Title: Y67D2.5 (N-acetyltransferase 9-like protein), Caenorhabditis elegans

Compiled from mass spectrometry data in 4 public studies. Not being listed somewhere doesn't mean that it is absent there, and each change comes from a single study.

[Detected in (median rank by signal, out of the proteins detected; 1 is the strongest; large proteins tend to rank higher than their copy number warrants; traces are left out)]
• whole body [no. 2800 of 5700 (2 studies, 2200 to 3300)]
• whole organism [no. 2900 of 5300 (1 study)]

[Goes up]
• day 15 vs day 1 of adulthood, wild type — whole adult C. elegans worms — 2.9x (n=4)